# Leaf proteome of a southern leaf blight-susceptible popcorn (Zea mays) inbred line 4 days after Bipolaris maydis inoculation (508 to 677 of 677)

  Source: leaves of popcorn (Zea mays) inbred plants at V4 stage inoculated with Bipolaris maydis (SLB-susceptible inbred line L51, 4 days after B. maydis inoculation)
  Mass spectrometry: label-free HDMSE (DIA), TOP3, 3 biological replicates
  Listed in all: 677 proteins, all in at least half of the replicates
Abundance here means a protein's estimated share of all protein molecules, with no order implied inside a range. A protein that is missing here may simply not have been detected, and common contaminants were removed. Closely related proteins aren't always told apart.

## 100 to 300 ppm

| gene name | name |
| --- | --- |
| adh1F | Cystathionine beta synthase domain protein1 |
| At2g24020 | Nucleoid-associated protein |
| ATPB | ATP synthase subunit beta, mitochondrial |
| ATS3A | Embryo-specific protein ATS3A |
| CCP2 | Cysteine proteinase 2 |
| CYN | Cyanate hydratase |
| ENO2 | Enolase 2 |
| FUBP1_0 | Far upstream element-binding protein 1 |
| GIF2 | GIF2 |
| gln1-3 | Glutamine synthetase |
| GRXC8 | Glutaredoxin-C8 |
| hsbp1 | Heat shock factor-binding protein 1 |
| HSP18 | 17.0 kDa class II heat shock protein |
| LES22 | Uroporphyrinogen decarboxylase, chloroplastic |
| LOC100191178 | GDSL esterase/lipase |
| LOC100191598 | 17.4 kDa class III heat shock protein |
| LOC100193260 | GTP-binding nuclear protein |
| LOC100194044 | 40S ribosomal protein S20-1 |
| LOC100194161 | L-ascorbate peroxidase S chloroplastic/mitochondrial |
| LOC100216869 | 40S ribosomal protein S15 |
| LOC100272300 | Thiol-disulfide isomerase and thioredoxins |
| LOC100272455 | Calmodulin |
| LOC100272657 | At4g15545-like C-terminal domain-containing protein |
| LOC100272828 | Nucleic acid-binding OB-fold-like protein |
| LOC100273230 | Dirigent protein |
| LOC100273295 | Plasma membrane-associated cation-binding protein 1 |
| LOC100273619 | Far upstream element-binding protein 1 |
| LOC100273971 | Nuclear pore complex protein NUP50A |
| LOC100274094 | Protein CHLORORESPIRATORY REDUCTION 6 chloroplastic |
| LOC100274537 | Glutamyl-tRNA(Gln) amidotransferase subunit C, chloroplastic/mitochondrial |
| LOC100275243 | Uncharacterized protein |
| LOC100275878 | Thylakoid soluble phosphoprotein TSP9 |
| LOC100279044 | PEBP (Phosphatidylethanolamine-binding protein) family protein |
| LOC100281999 | Peptide-methionine (R)-S-oxide reductase |
| LOC100282781 | Nascent polypeptide-associated complex subunit beta |
| LOC100283066 | Sorbitol dehydrogenase |
| LOC100283194 | Elongation factor Tu |
| LOC100283425 | NADH dehydrogenase [ubiquinone] 1 beta subcomplex subunit 7 |
| LOC100283627 | DREPP2 protein |
| LOC100283738 | FAM10 family protein |
| LOC100283947 | Calnexin homolog1 |
| LOC100284385 | Thioredoxin M-type |
| LOC100284817 | Phosphoserine aminotransferase |
| LOC100284936 | Polygalacturonase inhibitor 1 |
| LOC100285725 | ABA-responsive protein |
| LOC100382491 | Carbonic anhydrase |
| LOC100501585 | Monodehydroascorbate reductase homolog1 |
| LOC103632450 | 30S ribosomal protein S10 chloroplastic |
| LOC103645954 | 36.4 kDa proline-rich protein |
| LOC541832 | Glutathione S-transferase GST 14 |
| LOC542583 | Glyceraldehyde-3-phosphate deHaseN1 |
| LOC542726 | 40S ribosomal protein S13 |
| LOC732753 | Cysteine proteinase inhibitor |
| MAF1_2 | MFP1 attachment factor 1 |
| Os07g0545400_0 | Histone H2A |
| P13867 | Alpha-amylase/trypsin inhibitor |
| P30792 | 2,3-bisphosphoglycerate-independent phosphoglycerate mutase |
| PER3_0 | Peroxidase |
| PR1_3 | Pathogenesis-related protein 1 |
| PSB27-1_0 | Photosystem II 11 kD protein |
| ROC5_2 | Plastid-specific 30S ribosomal protein 2 |
| RPL22B_0 | 60S ribosomal protein L22-2 |
| RPL22B_1 | 60S ribosomal protein L22-2 |
| RPL26A_3 | 60S ribosomal protein L26-1 |
| RPL27C_3 | 60S ribosomal protein L27 |
| rpl33 | Large ribosomal subunit protein bL33c |
| RPS17D | 40S ribosomal protein S17-1 |
| RPS19A_1 | 40S ribosomal protein S19 |
| rps4 | Small ribosomal subunit protein uS4c |
| SODA.1 | Superoxide dismutase [Mn] 3.2, mitochondrial |
| UBC36_2 | Putative ubiquitin-conjugating enzyme family |
| UP3 | Stress-response A/B barrel domain-containing protein UP3 |
| UPTG_0 | Alpha-1,4-glucan-protein synthase |
| Yars | Multisynthetase complex auxiliary component p43 |
| ZEAMMB73_Zm00001d002451 | Hydrogen peroxide-induced 1 |
| ZEAMMB73_Zm00001d003288 | Eukaryotic translation initiation factor 4B2 |
| ZEAMMB73_Zm00001d003393 | Plant UBX domain-containing protein 4 |
| ZEAMMB73_Zm00001d003613 | Protein TIC 40 chloroplastic |
| ZEAMMB73_Zm00001d003632 | Regulator of chromosome condensation2 |
| ZEAMMB73_Zm00001d004342 | Natterin-4 |
| ZEAMMB73_Zm00001d005276 | Polyadenylate-binding protein |
| ZEAMMB73_Zm00001d005973 | Carboxypeptidase |
| ZEAMMB73_Zm00001d006056 | L-ascorbate peroxidase 2 cytosolic |
| ZEAMMB73_Zm00001d006402 | Ribulose bisphosphate carboxylase large chain |
| ZEAMMB73_Zm00001d006926 | Adenylate kinase 4 |
| ZEAMMB73_Zm00001d008377 | Putative alcohol dehydrogenase superfamily protein |
| ZEAMMB73_Zm00001d008437 | Protein MEI2-like 1 |
| ZEAMMB73_Zm00001d009613 | Protease Do-like 1 chloroplastic |
| ZEAMMB73_Zm00001d009727 | Cytochrome c oxidase subunit 5b-2 mitochondrial |
| ZEAMMB73_Zm00001d009740 | Plasminogen activator inhibitor 1 RNA-binding protein |
| ZEAMMB73_Zm00001d010336 | Peptide-methionine (R)-S-oxide reductase |
| ZEAMMB73_Zm00001d011125 | Putative USP family protein |
| ZEAMMB73_Zm00001d012420 | Heat shock 70 kDa protein |
| ZEAMMB73_Zm00001d012681 | RHOMBOID-like protein 12 mitochondrial |
| ZEAMMB73_Zm00001d012770 | Putative translation elongation factor family protein |
| ZEAMMB73_Zm00001d013223 | Retrovirus-related Pol polyprotein LINE-1 |
| ZEAMMB73_Zm00001d013635 | O-Glycosyl hydrolase family 17 protein |
| ZEAMMB73_Zm00001d013777 | Uncharacterized protein |
| ZEAMMB73_Zm00001d013781 | Chloroplast post-illumination chlorophyll fluorescence increase protein |
| ZEAMMB73_Zm00001d017401 | Hsp70-Hsp90 organizing protein 3 |
| ZEAMMB73_Zm00001d018432 | SAP-like protein BP-73 |
| ZEAMMB73_Zm00001d018810 | Glycolate oxidase1 |
| ZEAMMB73_Zm00001d021764 | Protein THYLAKOID FORMATION 1 chloroplastic |
| ZEAMMB73_Zm00001d021881 | Root border cell-specific protein |
| ZEAMMB73_Zm00001d021999 | Nuclear transport factor 2 (NTF2) family protein with RNA binding (RRM-RBD-RNP motifs) domain |
| ZEAMMB73_Zm00001d022456 | Peroxidase |
| ZEAMMB73_Zm00001d023802 | Heat shock 70 kDa protein 6 chloroplastic |
| ZEAMMB73_Zm00001d025453 | Protein TIC 40 chloroplastic |
| ZEAMMB73_Zm00001d026436 | Bifunctional inhibitor/lipid-transfer protein/seed storage 2S albumin superfamily protein |
| ZEAMMB73_Zm00001d027525 | Basic endochitinase B |
| ZEAMMB73_Zm00001d027688 | Proteasome endopeptidase complex |
| ZEAMMB73_Zm00001d028474 | Beta-galactosidase |
| ZEAMMB73_Zm00001d028548 | Maternal effect embryo arrest 59 |
| ZEAMMB73_Zm00001d028630 | Heat shock cognate 70 kDa protein 2 |
| ZEAMMB73_Zm00001d031825 | ATP synthase subunit d, mitochondrial |
| ZEAMMB73_Zm00001d033150 | Uncharacterized protein |
| ZEAMMB73_Zm00001d036961 | Putative ATPase, V1 complex, subunit B protein isoform 1 |
| ZEAMMB73_Zm00001d038547 | Glutamate-1-semialdehyde 21-aminomutase 2 chloroplastic |
| ZEAMMB73_Zm00001d039000 | HSP40/DnaJ peptide-binding protein |
| ZEAMMB73_Zm00001d039916 | Octicosapeptide/Phox/Bem1p family protein |
| ZEAMMB73_Zm00001d040235 | Cysteine synthase mitochondrial |
| ZEAMMB73_Zm00001d040705 | Peroxidase |
| ZEAMMB73_Zm00001d042453 | Aldolase1 |
| ZEAMMB73_Zm00001d043261 | Universal stress protein PHOS34 |
| ZEAMMB73_Zm00001d044396 | Chlorophyll a-b binding protein, chloroplastic |
| ZEAMMB73_Zm00001d044459 | Cytochrome c oxidase polypeptide Vb |
| ZEAMMB73_Zm00001d045539 | Acyl-CoA-binding protein |
| ZEAMMB73_Zm00001d047282 | Protein SPIRAL1 |
| ZEAMMB73_Zm00001d047634 | ATP-dependent Clp protease proteolytic subunit |
| ZEAMMB73_Zm00001d049407 | Polyphenol oxidase chloroplastic |
| ZEAMMB73_Zm00001d050130 | IMP dehydrogenase |
| ZEAMMB73_Zm00001d050196 | Alpha/beta-Hydrolases superfamily protein |
| ZEAMMB73_Zm00001d052316 | Ferritin |
| ZEAMMB73_Zm00001d053197 | Nuclear speckle RNA-binding protein A |
| ZEAMMB73_Zm00001d053675 | Lipoxygenase |

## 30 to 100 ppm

| gene | protein name |
| --- | --- |
| CML7_1 | Calmodulin |
| HOP_1 | Hsp70-Hsp90 organizing protein |
| LOC100191704 | Ferredoxin |
| LOC100193626 | Arginine decarboxylase |
| LOC100217011 | Peroxidase |
| LOC100275758 | Uncharacterized protein |
| LOC100280377 | LysM domain-containing GPI-anchored protein 2 |
| LOC103625791 | 40S ribosomal protein S2-1 |
| LOC103629543 | Photosystem II1 |
| LOC103640891 | Photosystem I reaction center subunit N |
| LOC107275240 | Membrane steroid-binding protein 1 |
| LOC542352 | Pathogenesis related protein4 |
| LSM7 | LSM7-like |
| Sb03g046810_2 | Peroxidase |
| ZEAMMB73_Zm00001d006221 | Triose phosphate isomerase2 |
| ZEAMMB73_Zm00001d009774 | Nucleoside diphosphate kinase |
| ZEAMMB73_Zm00001d009868 | Elongation factor 1-alpha |
| ZEAMMB73_Zm00001d011086 | Actin-7 |
| ZEAMMB73_Zm00001d012088 | Uncharacterized protein |
| ZEAMMB73_Zm00001d018362 | Protein TSS |
| ZEAMMB73_Zm00001d018966 | Acidic endochitinase |
| ZEAMMB73_Zm00001d020057 | Phosphoenolpyruvate carboxylase3 |
| ZEAMMB73_Zm00001d022457 | Peroxidase |
| ZEAMMB73_Zm00001d023516 | Salt stress-induced protein |
| ZEAMMB73_Zm00001d029036 | Hydroxyacylglutathione hydrolase cytoplasmic |
| ZEAMMB73_Zm00001d033910 | Glucose-1-phosphate adenylyltransferase |
| ZEAMMB73_Zm00001d041711 | Auxin-binding protein 1 |
| ZEAMMB73_Zm00001d041777 | Beta-glucosidase 17 |
| ZEAMMB73_Zm00001d046894 | Uncharacterized protein |
| ZEAMMB73_Zm00001d050150 | Adenylate kinase 5 chloroplastic |
| ZEAMMB73_Zm00001d051001 | Glyceraldehyde-3-phosphate dehydrogenase |

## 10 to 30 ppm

| gene name | protein |
| --- | --- |
| ZEAMMB73_Zm00001d033746 | Phosphoglucomutase1 |
| ZEAMMB73_Zm00001d047893 | Phosphoenolpyruvate carboxykinase homolog2 |
| ZEAMMB73_Zm00001d053377 | 50S ribosomal protein L21 chloroplastic |

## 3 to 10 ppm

| gene | protein |
| --- | --- |
| ZEAMMB73_Zm00001d025593 | Glyceraldehyde-3-phosphate dehydrogenase GAPA1 chloroplastic |